## CCDC91, Coiled-coil domain-containing protein 91 in Homo sapiens [Q7Z6B0] (entries 1 to 156 of 312)

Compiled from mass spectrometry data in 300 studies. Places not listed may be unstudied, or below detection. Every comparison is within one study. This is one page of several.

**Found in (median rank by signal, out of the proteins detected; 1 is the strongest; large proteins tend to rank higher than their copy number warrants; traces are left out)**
  SeAx cells | rank 760 of 3500 (1 study)
  midbrain organoids | rank 1200 of 6300 (1 study)
  prefrontal cortex | rank 1400 of 8500 (1 study)
  KCNR cells | rank 1600 of 8700 (1 study)
  decidua | rank 780 of 1900 (1 study)
  hippocampus | rank 1200 of 4700 (2 studies, 1000 to 1400)
  CA1 region of hippocampus | rank 1400 of 5300 (1 study)
  CHME3 cells | rank 1300 of 3800 (1 study)
  OV231 cells | rank 1800 of 7200 (1 study)
  synovial membrane | rank 1800 of 7000 (1 study)
  NCI-H838 cells | rank 1200 of 3100 (1 study)
  SNU-C5 cells (Homo sapiens with Escherichia coli) | rank 2100 of 9100 (1 study)
  heart left ventricle | rank 1800 of 6800 (2 studies, 1100 to 2600)
  SNU-C5 cells | rank 2000 of 8000 (1 study)
  iPSC-derived midbrain progenitor cells | rank 1900 of 6700 (1 study)
  MAST109 cells | rank 2200 of 8700 (1 study)
  PSN1 cells | rank 2300 of 8900 (1 study)
  OV81.2 cells | rank 2100 of 7200 (1 study)
  mammary xenograft tumor (Homo sapiens with Mus musculus) | rank 2200 of 8100 (1 study)
  SH-SY5Y cells | rank 2300 of 8700 (7 studies, 1800 to 6100)
  U937 cells | rank 2100 of 6800 (2 studies, 1600 to 2600)
  right atrium | rank 1800 of 5200 (2 studies, 1600 to 2000)
  peripheral blood mononuclear cells | rank 2000 of 6300 (3 studies, 1700 to 2400)
  Mast97 cells | rank 2400 of 8700 (1 study)
  skeletal muscle fibers | rank 1500 of 3200 (1 study)
  HaCaT cells (Homo sapiens with Human alphaherpesvirus 1) | rank 2000 of 5800 (1 study)
  T-ALL cells | rank 2300 of 7500 (1 study)
  left atrium | rank 2000 of 5300 (1 study)
  foreskin fibroblasts | rank 2300 of 7200 (1 study)
  iPSC-derived neural cells | rank 2500 of 8300 (1 study)
  DAOY cells | rank 2300 of 7000 (1 study)
  PANC-1 and stellate cell co-culture | rank 1300 of 2200 (1 study)
  LM2 cells | rank 2400 of 7400 (1 study)
  urothelial cells | rank 2400 of 7500 (1 study)
  A549-ACE2 cells (Homo sapiens with Severe acute respiratory syndrome coronavirus 2) | rank 2300 of 6300 (1 study)
  JJN-3 cells | rank 2600 of 8400 (1 study)
  urothelial cells (Homo sapiens with BK polyomavirus) | rank 2500 of 7500 (1 study)
  Hs 578T cells | rank 2200 of 5800 (1 study)
  pancreatic neuroendocrine neoplasm | rank 2500 of 7000 (1 study)
  pancreatic islets | rank 2000 of 4700 (1 study)
  iPSC-derived microglia | rank 2400 of 6500 (1 study)
  BT-20 cells | rank 2700 of 8100 (1 study)
  dorsolateral prefrontal cortex | rank 1600 of 2800 (1 study)
  iPSC-derived neuronal cells | rank 2700 of 7600 (1 study)
  EBC-1 cells | rank 2200 of 5000 (2 studies, 1700 to 2600)
  OCI-Ly1 cells | rank 2700 of 7900 (1 study)
  IMR-90 cells | rank 2700 of 7500 (1 study)
  A549-ACE2 cells | rank 2500 of 6300 (1 study)
  NB4 cells | rank 2400 of 6000 (1 study)
  ARPE-19 cells | rank 2800 of 8300 (1 study)
  PEO1 cells | rank 2500 of 6300 (1 study)
  RC-K8 cells | rank 2800 of 7800 (1 study)
  MDA-MB-468 cells | rank 2600 of 6700 (3 studies, 2600 to 3900)
  cancer cell lines | rank 2700 of 6900 (2 studies, 2600 to 2700)
  kidney tubular epithelial cells | rank 3100 of 9200 (1 study)
  white matter | rank 2700 of 6900 (1 study)
  embryoid bodies | rank 2800 of 7200 (1 study)
  cancer-associated fibroblasts | rank 2600 of 6400 (1 study)
  HK-2 cells (Homo sapiens with Severe acute respiratory syndrome coronavirus 2) | rank 2200 of 4300 (1 study)
  A549-hACE2 cells (Homo sapiens with Severe acute respiratory syndrome coronavirus 2) | rank 2800 of 6700 (1 study)
  NALM-6 cells | rank 3000 of 8100 (1 study)
  U1 cells (Homo sapiens with Human immunodeficiency virus 1) | rank 2700 of 6400 (1 study)
  platelets | rank 2000 of 3500 (3 studies, 1700 to 2800)
  A549-hACE2 cells | rank 2800 of 6700 (1 study)
  PL-21 cells | rank 2600 of 5700 (1 study)
  Ewing sarcoma cells | rank 2900 of 7300 (1 study)
  MIA PaCa-2 cells | rank 2800 of 6800 (3 studies, 2800 to 4200)
  lymphoma cell lines | rank 3300 of 9100 (1 study)
  neurons | rank 2600 of 5800 (1 study)
  pancreatic tumor | rank 3100 of 8200 (2 studies, 2500 to 3800)
  double-positive cells | rank 2600 of 5800 (1 study)
  germinal vesicle oocytes | rank 2700 of 6000 (1 study)
  AMO-1 cells | rank 2500 of 5300 (1 study)
  prostate cancer organoids | rank 2900 of 7100 (1 study)
  LS1034 cells | rank 3100 of 7900 (1 study)
  Ishikawa cells | rank 2900 of 6800 (1 study)
  colorectal cancer organoids | rank 2400 of 4600 (2 studies, 1900 to 2900)
  SW1990 cells | rank 3000 of 7000 (1 study)
  HT-1080 cells | rank 3400 of 8900 (1 study)
  retinal pigment epithelium | rank 3000 of 7100 (1 study)
  testis | rank 2700 of 5700 (1 study)
  hTERT RPE-1 cells | rank 3200 of 7800 (2 studies, 2700 to 3700)
  HFFF2 cells | rank 3000 of 6700 (1 study)
  cerebral cortex | rank 2900 of 6200 (2 studies, 2100 to 3600)
  Calu-3 cells (Homo sapiens with Severe acute respiratory syndrome coronavirus 2) | rank 3100 of 7400 (1 study)
  nasal mucosa | rank 2300 of 4000 (1 study)
  AML cells | rank 2800 of 6000 (1 study)
  HEK293 cells | rank 3100 of 7200 (11 studies, middle half 2900 to 4200)
  lung | rank 3700 of 9800 (2 studies, 3600 to 3800)
  OVCAR-3 cells | rank 3500 of 8700 (2 studies, 2200 to 4700)
  luminal progenitor cells | rank 2800 of 5800 (1 study)
  K562 cells | rank 3200 of 7100 (8 studies, middle half 2200 to 3400)
  A549 cells (Homo sapiens with Simian adenovirus Y25 with Severe acute respiratory syndrome coronavirus 2) | rank 3000 of 6400 (1 study)
  cortical organoids | rank 2700 of 4900 (1 study)
  blastocyst | rank 2900 of 5800 (1 study)
  sperm | rank 3200 of 6800 (2 studies, 3000 to 3300)
  CD4+CCR6+ T cells | rank 2700 of 5000 (1 study)
  soleus muscle | rank 3000 of 5800 (1 study)
  OCI-AML2 cells | rank 2600 of 4400 (2 studies, 1400 to 3800)
  THP-1 macrophages | rank 3400 of 7100 (1 study)
  HAP1 cells | rank 3600 of 8200 (2 studies, 3200 to 4000)
  2-cell embryo | rank 3100 of 6100 (1 study)
  MDA-MB-231-LM2 cells | rank 3000 of 5600 (1 study)
  RKO cells | rank 3400 of 7000 (3 studies, 2700 to 3600)
  bone marrow plasma cells | rank 3100 of 5900 (1 study)
  HEL92.1.7 cells | rank 3100 of 5800 (1 study)
  ML-2 cells | rank 3100 of 5800 (1 study)
  dermal fibroblasts | rank 3400 of 7200 (2 studies, 2900 to 4000)
  THP-1 macrophages (Homo sapiens with Vaccinia virus) | rank 3500 of 7200 (1 study)
  AsPC-1 cells | rank 3300 of 6700 (1 study)
  SK-N-SH cells (Homo sapiens with Severe acute respiratory syndrome coronavirus 2) | rank 2800 of 4600 (1 study)
  22Rv1 cells | rank 3500 of 7300 (1 study)
  glioblastoma cells | rank 3800 of 8700 (2 studies, 3800 to 3900)
  Kasumi-1 cells | rank 2800 of 4500 (3 studies, 2500 to 3900)
  telencephalic organoids | rank 3200 of 5900 (1 study)
  iPSC-derived neurons | rank 3400 of 6600 (1 study)
  esophagus | rank 3200 of 6000 (1 study)
  SET-2 cells | rank 3200 of 5900 (1 study)
  MOLT-4 cells | rank 2900 of 5000 (1 study)
  fibroblasts (Homo sapiens with Murine respirovirus) | rank 3600 of 7300 (1 study)
  mesangial cells | rank 3500 of 6800 (1 study)
  fibroblasts | rank 3600 of 7300 (1 study)
  SEM cells | rank 3800 of 8100 (1 study)
  HFFF-TERT fibroblasts | rank 3500 of 6900 (2 studies, 3100 to 3900)
  blood neutrophils | rank 3000 of 5000 (1 study)
  frontal cortex | rank 3100 of 5500 (2 studies, 2600 to 3700)
  1BR3-hTERT cells | rank 3700 of 7400 (1 study)
  brainstem | rank 2700 of 4000 (1 study)
  HFFF-TERT fibroblasts (Homo sapiens with Vaccinia virus) | rank 3600 of 6900 (2 studies, 3200 to 3900)
  OKF6/TERT1 cells | rank 2800 of 4100 (1 study)
  T47D cells | rank 3400 of 6200 (2 studies, 3100 to 3600)
  monocytes | rank 2700 of 3900 (1 study)
  PANC-1 cells | rank 3600 of 6800 (4 studies, 1200 to 4300)
  HFFF2 cells (Homo sapiens with Human betaherpesvirus 5) | rank 3600 of 6800 (1 study)
  OVCAR-8 cells | rank 3500 of 6600 (1 study)
  LNCaP AI cells | rank 3600 of 6700 (1 study)
  HFFF-TERT fibroblasts (Homo sapiens with human cytomegalovirus) | rank 3700 of 7300 (1 study)
  1321N1 cells | rank 4600 of 11000 (1 study)
  SW620 cells | rank 3600 of 6800 (3 studies, 3600 to 3800)
  entorhinal cortex | rank 3100 of 4800 (1 study)
  HPAC cells | rank 3500 of 6100 (1 study)
  tumor | rank 3500 of 6200 (1 study)
  pericytes (Homo sapiens with Human immunodeficiency virus 1 with Severe acute respiratory syndrome coronavirus 2) | rank 3600 of 6500 (1 study)
  HFFF-TERT fibroblasts (Homo sapiens with Human betaherpesvirus 5) | rank 3900 of 7800 (1 study)
  iPSC-derived retinal pigment epithelium | rank 3900 of 7600 (1 study)
  MDA-MB-231 cells | rank 3700 of 6700 (8 studies, middle half 3300 to 4500)
  MCF7 and T47D cells | rank 3900 of 7400 (1 study)
  iPSC-derived cardioids | rank 3100 of 4600 (1 study)
  A375 cells | rank 4100 of 8100 (3 studies, 3800 to 5100)
  colon organoids | rank 3800 of 6800 (1 study)
  Flp-In 293 cells | rank 4000 of 7700 (1 study)
  embryonic stem cells | rank 4400 of 9300 (2 studies, 4200 to 4700)
  pericytes (Homo sapiens with Severe acute respiratory syndrome coronavirus 2) | rank 3700 of 6500 (1 study)
  U-87 MG cells | rank 4000 of 7400 (1 study)
  LS180 cells | rank 4800 of 11000 (1 study)
  HepG2 cells | rank 3800 of 6600 (2 studies, 2400 to 5100)